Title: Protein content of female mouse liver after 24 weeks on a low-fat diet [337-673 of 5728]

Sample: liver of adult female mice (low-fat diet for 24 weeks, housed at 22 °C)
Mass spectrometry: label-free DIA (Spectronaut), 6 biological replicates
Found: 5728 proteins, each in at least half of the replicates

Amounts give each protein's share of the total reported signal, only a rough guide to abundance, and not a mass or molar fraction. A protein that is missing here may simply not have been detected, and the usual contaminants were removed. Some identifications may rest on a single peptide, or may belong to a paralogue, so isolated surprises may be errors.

337. Rps19, Small ribosomal subunit protein eS19; 540 ppm
338. Rack1, Small ribosomal subunit protein RACK1; 540 ppm
339. Ugt2a3, UDP-glucuronosyltransferase 2A3; 530 ppm
340. Akr7a2, Aflatoxin B1 aldehyde reductase member 2; 530 ppm
341. Cbr3, Carbonyl reductase [NADPH] 3; 530 ppm
342. Cpt2, Carnitine O-palmitoyltransferase 2, mitochondrial; 530 ppm
343. Cox5b, Cytochrome c oxidase subunit 5B, mitochondrial; 530 ppm
344. Rpl19, Large ribosomal subunit protein eL19; 530 ppm
345. Slc25a3, Solute carrier family 25 member 3; 520 ppm
346. Pebp1, Phosphatidylethanolamine-binding protein 1; 520 ppm
347. Rpl32, Large ribosomal subunit protein eL32; 520 ppm
348. Lama1, Laminin subunit alpha-1; 510 ppm
349. Decr2, Peroxisomal 2,4-dienoyl-CoA reductase [(3E)-enoyl-CoA-producing]; 510 ppm
350. Nqo2, Ribosyldihydronicotinamide dehydrogenase [quinone]; 510 ppm
351. Rpl34, Large ribosomal subunit protein eL34; 510 ppm
352. Ppia, Peptidyl-prolyl cis-trans isomerase A; 510 ppm
353. Pzp, Pregnancy zone protein; 510 ppm
354. Dld, Dihydrolipoyl dehydrogenase, mitochondrial; 510 ppm
355. Ndufs1, NADH-ubiquinone oxidoreductase 75 kDa subunit, mitochondrial; 500 ppm
356. Alad, Delta-aminolevulinic acid dehydratase; 500 ppm
357. Pnpo, Pyridoxine-5'-phosphate oxidase; 500 ppm
358. Aldh7a1, Alpha-aminoadipic semialdehyde dehydrogenase; 500 ppm
359. Rpl17, Large ribosomal subunit protein uL22; 490 ppm
360. Gc, Vitamin D-binding protein; 490 ppm
361. Ftcd, Formimidoyltransferase-cyclodeaminase; 490 ppm
362. Rpl23, Large ribosomal subunit protein uL14; 490 ppm
363. Aifm1, Apoptosis-inducing factor 1, mitochondrial; 490 ppm
364. Stard10, START domain-containing protein 10; 480 ppm
365. Arf1, ADP-ribosylation factor 1; 480 ppm
366. Cyp2a12, Cytochrome P450 2A12; 480 ppm
367. Anxa6, Annexin A6; 480 ppm
368. Tpm3, Tropomyosin alpha-3 chain; 470 ppm
369. Cmbl, Carboxymethylenebutenolidase homolog; 470 ppm
370. Comt, Catechol O-methyltransferase; 470 ppm
371. Eef1b, Elongation factor 1-beta; 470 ppm
372. Agxt2, Alanine--glyoxylate aminotransferase 2, mitochondrial; 470 ppm
373. Rps12, Small ribosomal subunit protein eS12; 470 ppm
374. Pon1, Serum paraoxonase/arylesterase 1; 470 ppm
375. Ndufa4, Cytochrome c oxidase subunit NDUFA4; 470 ppm
376. Rps7, Small ribosomal subunit protein eS7; 470 ppm
377. Rpl10, Large ribosomal subunit protein uL16; 470 ppm
378. Gatd3, Glutamine amidotransferase-like class 1 domain-containing protein 3, mitochondrial; 470 ppm
379. Spr, Sepiapterin reductase; 470 ppm
380. Agmat, Guanidino acid hydrolase, mitochondrial; 460 ppm
381. Snd1, Staphylococcal nuclease domain-containing protein 1; 460 ppm
382. Igkc, Immunoglobulin kappa constant; 460 ppm
383. Ppa1, Inorganic pyrophosphatase; 460 ppm
384. Qprt, Nicotinate-nucleotide pyrophosphorylase [carboxylating]; 460 ppm
385. Rps27, Small ribosomal subunit protein eS27; 460 ppm
386. Sult1d1, Sulfotransferase 1 family member D1; 460 ppm
387. Eci1, Enoyl-CoA delta isomerase 1, mitochondrial; 460 ppm
388. Rpl35a, Large ribosomal subunit protein eL33; 450 ppm
389. Dnajc21, DnaJ homolog subfamily C member 21; 450 ppm
390. Nat8f1, N-acetyltransferase 8F1; 450 ppm
391. Cyp4a14, Cytochrome P450 4A14; 450 ppm
392. Urah, 5-hydroxyisourate hydrolase; 450 ppm
393. Rps15a, Small ribosomal subunit protein uS8; 450 ppm
394. Psma4, Proteasome subunit alpha type-4; 450 ppm
395. Kyat3, Kynurenine--oxoglutarate transaminase 3; 450 ppm
396. Rpl18a, Large ribosomal subunit protein eL20; 440 ppm
397. Lsm1, U6 snRNA-associated Sm-like protein LSm1; 440 ppm
398. Psap, Prosaposin; 440 ppm
399. Dbt, Lipoamide acyltransferase component of branched-chain alpha-keto acid dehydrogenase complex, mitochondrial; 440 ppm
400. Cpt1a, Carnitine O-palmitoyltransferase 1, liver isoform; 440 ppm
401. Pdha1, Pyruvate dehydrogenase E1 component subunit alpha, somatic form, mitochondrial; 430 ppm
402. Ywhaz, 14-3-3 protein zeta/delta; 430 ppm
403. Msn, Moesin; 430 ppm
404. Rpl21, Large ribosomal subunit protein eL21; 430 ppm
405. Hnrnpk, Heterogeneous nuclear ribonucleoprotein K; 430 ppm
406. Ech1, Delta(3,5)-Delta(2,4)-dienoyl-CoA isomerase, mitochondrial; 430 ppm
407. Rab8a, Ras-related protein Rab-8A; 430 ppm
408. Atp1a1, Sodium/potassium-transporting ATPase subunit alpha-1; 430 ppm
409. Eef1g, Elongation factor 1-gamma; 430 ppm
410. Pnp, Purine nucleoside phosphorylase; 430 ppm
411. Lrrc59, Leucine-rich repeat-containing protein 59; 420 ppm
412. Q91V76, Ester hydrolase C11orf54 homolog; 420 ppm
413. Ebp, 3-beta-hydroxysteroid-Delta(8),Delta(7)-isomerase; 420 ppm
414. Hspa1l, Heat shock 70 kDa protein 1-like; 420 ppm
415. Rps8, Small ribosomal subunit protein eS8; 420 ppm
416. Ces2c, Acylcarnitine hydrolase; 420 ppm
417. Cyp2f2, Cytochrome P450 2F2; 420 ppm
418. Lactb2, Endoribonuclease LACTB2; 410 ppm
419. Dnah3, Dynein axonemal heavy chain 3; 410 ppm
420. Gdi2, Rab GDP dissociation inhibitor beta; 410 ppm
421. Rpl30, Large ribosomal subunit protein eL30; 410 ppm
422. Ces1f, Carboxylesterase 1F; 400 ppm
423. Sephs2, Selenide, water dikinase 2; 400 ppm
424. Immt, MICOS complex subunit Mic60; 400 ppm
425. Rpl36, Large ribosomal subunit protein eL36; 400 ppm
426. Fau, Ubiquitin-like FUBI-ribosomal protein eS30 fusion protein; 400 ppm
427. Slc25a1, Tricarboxylate transport protein, mitochondrial; 400 ppm
428. Cyp2c70, Cytochrome P450 2C70; 400 ppm
429. Bsg, Basigin; 400 ppm
430. Rpl9, Large ribosomal subunit protein uL6; 400 ppm
431. Iah1, Isoamyl acetate-hydrolyzing esterase 1 homolog; 400 ppm
432. Rpl36a, Large ribosomal subunit protein eL42; 400 ppm
433. Chdh, Choline dehydrogenase, mitochondrial; 400 ppm
434. Mpc2, Mitochondrial pyruvate carrier 2; 400 ppm
435. Rpl23a, Large ribosomal subunit protein uL23; 390 ppm
436. Cyc1, Cytochrome c1, heme protein, mitochondrial; 390 ppm
437. Hsp90aa1, Heat shock protein HSP 90-alpha; 390 ppm
438. Mapk9, Mitogen-activated protein kinase 9; 390 ppm
439. Septin1, Septin-1; 390 ppm, detected in 5 of 6
440. Aadac, Arylacetamide deacetylase; 390 ppm
441. Sult1a1, Sulfotransferase 1A1; 390 ppm
442. Acox2, Peroxisomal acyl-coenzyme A oxidase 2; 390 ppm
443. Pdia6, Protein disulfide-isomerase A6; 390 ppm
444. Naprt, Nicotinate phosphoribosyltransferase; 390 ppm
445. Bckdha, 2-oxoisovalerate dehydrogenase subunit alpha, mitochondrial; 380 ppm
446. Tecr, Very-long-chain enoyl-CoA reductase; 380 ppm
447. Rpl5, Large ribosomal subunit protein uL18; 380 ppm
448. Cyp2a5, Cytochrome P450 2A5; 380 ppm
449. Rpl38, Large ribosomal subunit protein eL38; 380 ppm
450. Akr1c13, Aldo-keto reductase family 1 member C13; 380 ppm
451. Dpys, Dihydropyrimidinase; 370 ppm
452. Rps26, Small ribosomal subunit protein eS26; 370 ppm
453. Sds, L-serine dehydratase/L-threonine deaminase; 370 ppm
454. Psma7, Proteasome subunit alpha type-7; 370 ppm
455. Hnrnpu, Heterogeneous nuclear ribonucleoprotein U; 370 ppm
456. Ubl7, Ubiquitin-like protein 7; 370 ppm
457. Atp5f1d, ATP synthase F(1) complex subunit delta, mitochondrial; 370 ppm
458. Tufm, Elongation factor Tu, mitochondrial; 360 ppm
459. Sod2, Superoxide dismutase [Mn], mitochondrial; 360 ppm
460. Gstm2, Glutathione S-transferase Mu 2; 360 ppm
461. Ces2a, Pyrethroid hydrolase Ces2a; 360 ppm
462. Mtatp8, ATP synthase F(0) complex subunit 8; 360 ppm
463. Dlst, Dihydrolipoyllysine-residue succinyltransferase component of 2-oxoglutarate dehydrogenase complex, mitochondrial; 360 ppm
464. Rpn2, Dolichyl-diphosphooligosaccharide--protein glycosyltransferase subunit 2; 360 ppm
465. Atp5po, ATP synthase peripheral stalk subunit OSCP, mitochondrial; 360 ppm
466. Dhrs4, Dehydrogenase/reductase SDR family member 4; 360 ppm
467. Ptms, Parathymosin; 350 ppm
468. Nit2, Omega-amidase NIT2; 350 ppm
469. Fdx1, Adrenodoxin, mitochondrial; 350 ppm
470. Gstt3, Glutathione S-transferase theta-3; 350 ppm
471. C3, Complement C3; 350 ppm
472. Tuba4a, Tubulin alpha-4A chain; 350 ppm
473. Pgrmc2, Membrane-associated progesterone receptor component 2; 350 ppm
474. Abl2, Tyrosine-protein kinase ABL2; 350 ppm
475. Itpr2, Inositol 1,4,5-trisphosphate-gated calcium channel ITPR2; 350 ppm
476. Slc20a2, Sodium-dependent phosphate transporter 2; 350 ppm
477. Ganab, Neutral alpha-glucosidase AB; 350 ppm
478. Pcca, Propionyl-CoA carboxylase alpha chain, mitochondrial; 350 ppm
479. Cyp3a41a, Cytochrome P450 3A41; 350 ppm
480. Dync1li2, Cytoplasmic dynein 1 light intermediate chain 2; 350 ppm
481. Pabpc1, Polyadenylate-binding protein 1; 350 ppm
482. Cyb5b, Cytochrome b5 type B; 340 ppm
483. Lamp2, Lysosome-associated membrane glycoprotein 2; 340 ppm
484. Nat8f2, N-acetyltransferase family 8 member 2; 340 ppm
485. Myl6, Myosin light polypeptide 6; 340 ppm
486. Kmo, Kynurenine 3-monooxygenase; 340 ppm
487. Xylb, Xylulose kinase; 340 ppm
488. Ndufs3, NADH dehydrogenase [ubiquinone] iron-sulfur protein 3, mitochondrial; 340 ppm
489. Baat, Bile acid-CoA:amino acid N-acyltransferase; 330 ppm
490. Cyp4a10, Cytochrome P450 4A10; 330 ppm
491. Eef1d, Elongation factor 1-delta; 330 ppm
492. Fkbp2, Peptidyl-prolyl cis-trans isomerase FKBP2; 330 ppm
493. Rdh16, Retinol dehydrogenase 16; 330 ppm
494. Cct4, T-complex protein 1 subunit delta; 330 ppm
495. Rps6, Small ribosomal subunit protein eS6; 330 ppm
496. Cndp2, Cytosolic non-specific dipeptidase; 330 ppm
497. Ctsd, Cathepsin D; 330 ppm
498. Ndufv1, NADH dehydrogenase [ubiquinone] flavoprotein 1, mitochondrial; 330 ppm
499. Myh9, Myosin-9; 330 ppm
500. Gckr, Glucokinase regulatory protein; 320 ppm
501. Col1a1, Collagen alpha-1(I) chain; 320 ppm
502. Rpl31, Large ribosomal subunit protein eL31; 320 ppm
503. Lman1, Protein ERGIC-53; 320 ppm
504. Canx, Calnexin; 320 ppm
505. Serpinb1a, Leukocyte elastase inhibitor A; 320 ppm
506. Hnrnpa2b1, Heterogeneous nuclear ribonucleoproteins A2/B1; 310 ppm
507. Ighm, Immunoglobulin heavy constant mu; 310 ppm
508. Papss2, Bifunctional 3'-phosphoadenosine 5'-phosphosulfate synthase 2; 310 ppm
509. Rpl11, Large ribosomal subunit protein uL5; 310 ppm
510. Cycs, Cytochrome c, somatic; 310 ppm
511. Afg2a, ATPase family gene 2 protein homolog A; 310 ppm
512. Prdx3, Thioredoxin-dependent peroxide reductase, mitochondrial; 310 ppm
513. H6pd, GDH/6PGL endoplasmic bifunctional protein; 310 ppm
514. Hoga1, 4-hydroxy-2-oxoglutarate aldolase, mitochondrial; 310 ppm
515. Lasp1, LIM and SH3 domain protein 1; 300 ppm
516. Cltc, Clathrin heavy chain 1; 300 ppm
517. Prdx2, Peroxiredoxin-2; 300 ppm
518. Tnrc6b, Trinucleotide repeat-containing gene 6B protein; 300 ppm
519. Fgb, Fibrinogen beta chain; 300 ppm
520. Psmb1, Proteasome subunit beta type-1; 300 ppm
521. Ogdh, 2-oxoglutarate dehydrogenase complex component E1; 300 ppm
522. Fmo3, Flavin-containing monooxygenase 3; 300 ppm
523. Gstk1, Glutathione S-transferase kappa 1; 300 ppm
524. Rpl24, Large ribosomal subunit protein eL24; 300 ppm
525. Casp8ap2, CASP8-associated protein 2; 300 ppm
526. B2m, Beta-2-microglobulin; 300 ppm
527. Pfn1, Profilin-1; 300 ppm
528. Rufy3, Protein RUFY3; 290 ppm
529. Cyp2b9, Cytochrome P450 2B9; 290 ppm
530. Mup18/Mup6/Mup11, Major urinary protein 18; 290 ppm
531. Pcbp2, Poly(rC)-binding protein 2; 290 ppm
532. Rrbp1, Ribosome-binding protein 1; 290 ppm
533. Rpl29, Large ribosomal subunit protein eL29; 290 ppm
534. Mtch2, Mitochondrial carrier homolog 2; 290 ppm
535. Cbr4, 3-oxoacyl-[acyl-carrier-protein] reductase; 290 ppm
536. Dhdh, Trans-1,2-dihydrobenzene-1,2-diol dehydrogenase; 280 ppm
537. Cct3, T-complex protein 1 subunit gamma; 280 ppm
538. Slc25a15, Mitochondrial ornithine transporter 1; 280 ppm
539. Gys2, Glycogen [starch] synthase, liver; 280 ppm
540. Kyat1, Kynurenine--oxoglutarate transaminase 1; 280 ppm
541. Slc25a22, Mitochondrial glutamate carrier 1; 280 ppm
542. Acad11, Acyl-CoA dehydrogenase family member 11; 280 ppm
543. Pa2g4, Proliferation-associated protein 2G4; 280 ppm
544. Ptges3, Prostaglandin E synthase 3; 270 ppm
545. Mustn1, Musculoskeletal embryonic nuclear protein 1; 270 ppm, detected in 3 of 6
546. Ctsz, Cathepsin Z; 270 ppm
547. Fn1, Fibronectin; 270 ppm
548. Ube2n, Ubiquitin-conjugating enzyme E2 N; 270 ppm
549. Gsto1, Glutathione S-transferase omega-1; 270 ppm
550. Ran, GTP-binding nuclear protein Ran; 270 ppm
551. Cyp3a13, Cytochrome P450 3A13; 270 ppm
552. H1-5, Histone H1.5; 270 ppm
553. Wdr1, WD repeat-containing protein 1; 270 ppm
554. Serpinc1, Antithrombin-III; 270 ppm
555. Ttpa, Alpha-tocopherol transfer protein; 270 ppm
556. Pbld1, Phenazine biosynthesis-like domain-containing protein 1; 270 ppm
557. Nme1, Nucleoside diphosphate kinase A; 270 ppm
558. Rps21, Small ribosomal subunit protein eS21; 270 ppm
559. Ighg2b, Immunoglobulin heavy constant gamma 2B; 270 ppm
560. Gnb2, Guanine nucleotide-binding protein G(I)/G(S)/G(T) subunit beta-2; 270 ppm
561. Rab1a, Ras-related protein Rab-1A; 270 ppm
562. Coasy, Bifunctional coenzyme A synthase; 260 ppm
563. Ca2, Carbonic anhydrase 2; 260 ppm
564. Pgd, 6-phosphogluconate dehydrogenase, decarboxylating; 260 ppm
565. Acot3, Acyl-coenzyme A thioesterase 3; 260 ppm
566. Slc25a11, Mitochondrial 2-oxoglutarate/malate carrier protein; 260 ppm
567. Ddost, Dolichyl-diphosphooligosaccharide--protein glycosyltransferase 48 kDa subunit; 260 ppm
568. Psmc2, 26S proteasome regulatory subunit 7; 260 ppm
569. Rac1, Ras-related C3 botulinum toxin substrate 1; 260 ppm
570. Slco1b2, Solute carrier organic anion transporter family member 1B2; 260 ppm
571. Kynu, Kynureninase; 260 ppm
572. Dusp19, Dual specificity protein phosphatase 19; 260 ppm
573. Hsd17b12, Very-long-chain 3-oxoacyl-CoA reductase; 260 ppm
574. Psmb6, Proteasome subunit beta type-6; 250 ppm
575. Ndufs7, NADH dehydrogenase [ubiquinone] iron-sulfur protein 7, mitochondrial; 250 ppm
576. Rps14, Small ribosomal subunit protein uS11; 250 ppm
577. Mettl26, Methyltransferase-like 26; 250 ppm
578. Cyp2b10, Cytochrome P450 2B10; 250 ppm
579. Hsd17b6, 17-beta-hydroxysteroid dehydrogenase type 6; 250 ppm
580. Rab11b, Ras-related protein Rab-11B; 250 ppm
581. Epm2aip1, EPM2A-interacting protein 1; 250 ppm
582. Dbi, Acyl-CoA-binding protein; 250 ppm
583. Cyp1a2, Cytochrome P450 1A2; 250 ppm
584. Uba1, Ubiquitin-like modifier-activating enzyme 1; 250 ppm
585. Rps17, Small ribosomal subunit protein eS17; 250 ppm
586. Myo9b, Unconventional myosin-IXb; 250 ppm
587. Pcbp1, Poly(rC)-binding protein 1; 250 ppm
588. Mug1, Murinoglobulin-1; 250 ppm
589. Vdac1, Non-selective voltage-gated ion channel VDAC1; 240 ppm
590. Cyp27a1, Sterol 26-hydroxylase, mitochondrial; 240 ppm
591. Ncl, Nucleolin; 240 ppm
592. Asgr1, Asialoglycoprotein receptor 1; 240 ppm
593. Pter, N-acetyltaurine hydrolase; 240 ppm
594. Isoc2a, Isochorismatase domain-containing protein 2A; 240 ppm
595. Anp32a, Acidic leucine-rich nuclear phosphoprotein 32 family member A; 240 ppm
596. Thrsp, Thyroid hormone-inducible hepatic protein; 240 ppm
597. Fhod1, FH1/FH2 domain-containing protein 1; 240 ppm
598. Prkcsh, Glucosidase 2 subunit beta; 240 ppm
599. Fmo4, Dimethylaniline monooxygenase [N-oxide-forming] 4; 240 ppm
600. Cbs, Cystathionine beta-synthase; 240 ppm
601. Rplp0, Large ribosomal subunit protein uL10; 240 ppm
602. Acot5, Acyl-coenzyme A thioesterase 5; 240 ppm
603. Sult2a2, Sulfotransferase 2A2; 240 ppm
604. Rictor, Rapamycin-insensitive companion of mTOR; 240 ppm, detected in 5 of 6
605. Ywhag, 14-3-3 protein gamma; 240 ppm
606. Dpyd, Dihydropyrimidine dehydrogenase [NADP(+)]; 230 ppm
607. Aox3, Aldehyde oxidase 3; 230 ppm
608. Stip1, Stress-induced-phosphoprotein 1; 230 ppm
609. Rnh1, Ribonuclease inhibitor; 230 ppm
610. Sec31a, Protein transport protein Sec31A; 230 ppm
611. Msra, Mitochondrial peptide methionine sulfoxide reductase; 230 ppm
612. Rnf2, E3 ubiquitin-protein ligase RING2; 230 ppm
613. Aldh5a1, Succinate-semialdehyde dehydrogenase, mitochondrial; 230 ppm
614. Amacr, Alpha-methylacyl-CoA racemase; 230 ppm
615. Rpl37a, Large ribosomal subunit protein eL43; 230 ppm
616. Acad10, Acyl-CoA dehydrogenase family member 10; 230 ppm
617. Hdlbp, Vigilin; 230 ppm
618. Lgals9, Galectin-9; 230 ppm
619. Acot13, Acyl-coenzyme A thioesterase 13; 230 ppm
620. Nucks1, Nuclear ubiquitous casein and cyclin-dependent kinase substrate 1; 230 ppm, detected in 5 of 6
621. Dars1, Aspartate--tRNA ligase, cytoplasmic; 230 ppm
622. Rplp1, Large ribosomal subunit protein P1; 230 ppm
623. Actn4, Alpha-actinin-4; 230 ppm
624. Anxa2, Annexin A2; 230 ppm
625. Pcyt2, Ethanolamine-phosphate cytidylyltransferase; 230 ppm
626. Ndufb11, NADH dehydrogenase [ubiquinone] 1 beta subcomplex subunit 11, mitochondrial; 230 ppm
627. Cct8, T-complex protein 1 subunit theta; 230 ppm
628. Acp1, Low molecular weight phosphotyrosine protein phosphatase; 220 ppm
629. Serbp1, SERPINE1 mRNA-binding protein 1; 220 ppm
630. Cyp2c50, Cytochrome P450 2C50; 220 ppm
631. H2az1/H2az2, Histone H2A.Z; 220 ppm
632. Apob, Apolipoprotein B-100; 220 ppm
633. Mccc2, Methylcrotonoyl-CoA carboxylase beta chain, mitochondrial; 220 ppm
634. Ndufv2, NADH dehydrogenase [ubiquinone] flavoprotein 2, mitochondrial; 220 ppm
635. Bhmt2, S-methylmethionine--homocysteine S-methyltransferase BHMT2; 220 ppm
636. Lcp1, Plastin-2; 220 ppm
637. Pipox, Peroxisomal sarcosine oxidase; 220 ppm
638. Eif5a, Eukaryotic translation initiation factor 5A-1; 220 ppm
639. Aqp1, Aquaporin-1; 220 ppm
640. Srd5a1, 3-oxo-5-alpha-steroid 4-dehydrogenase 1; 220 ppm
641. Pls3, Plastin-3; 220 ppm
642. Pccb, Propionyl-CoA carboxylase beta chain, mitochondrial; 220 ppm
643. Rpl37, Large ribosomal subunit protein eL37; 220 ppm, detected in 5 of 6
644. Ppp2ca, Serine/threonine-protein phosphatase 2A catalytic subunit alpha isoform; 220 ppm
645. Sec61a1, Protein transport protein Sec61 subunit alpha isoform 1; 220 ppm
646. Ndufc2, NADH dehydrogenase [ubiquinone] 1 subunit C2; 220 ppm
647. Sec61b, Protein transport protein Sec61 subunit beta; 220 ppm
648. Sfxn1, Sideroflexin-1; 220 ppm
649. Ndufb10, NADH dehydrogenase [ubiquinone] 1 beta subcomplex subunit 10; 210 ppm
650. Ethe1, Persulfide dioxygenase ETHE1, mitochondrial; 210 ppm
651. Psma2, Proteasome subunit alpha type-2; 210 ppm
652. Ugt3a2, UDP-glucuronosyltransferase 3A2; 210 ppm
653. Pkm, Pyruvate kinase PKM; 210 ppm
654. Suclg2, Succinate--CoA ligase [GDP-forming] subunit beta, mitochondrial; 210 ppm
655. Psma5, Proteasome subunit alpha type-5; 210 ppm
656. Slc25a10, Mitochondrial dicarboxylate carrier; 210 ppm
657. Sec23a, Protein transport protein Sec23A; 210 ppm
658. Slco1a4, Solute carrier organic anion transporter family member 1A4; 210 ppm
659. Pgam1, Phosphoglycerate mutase 1; 210 ppm
660. Hnrnpd, Heterogeneous nuclear ribonucleoprotein D0; 210 ppm
661. Plpbp, Pyridoxal phosphate homeostasis protein; 210 ppm
662. Fga, Fibrinogen alpha chain; 210 ppm
663. Prodh, Proline dehydrogenase 1, mitochondrial; 210 ppm
664. Plin2, Perilipin-2; 210 ppm
665. Ndufs4, NADH dehydrogenase [ubiquinone] iron-sulfur protein 4, mitochondrial; 210 ppm
666. Ugdh, UDP-glucose 6-dehydrogenase; 210 ppm
667. Ndufs2, NADH dehydrogenase [ubiquinone] iron-sulfur protein 2, mitochondrial; 200 ppm
668. Smpd4, Sphingomyelin phosphodiesterase 4; 200 ppm
669. Hnrnpf, Heterogeneous nuclear ribonucleoprotein F; 200 ppm
670. Rdx, Radixin; 200 ppm
671. Acss2, Acetyl-coenzyme A synthetase, cytoplasmic; 200 ppm
672. Amt, Aminomethyltransferase, mitochondrial; 200 ppm
673. Iqgap2, Ras GTPase-activating-like protein IQGAP2; 200 ppm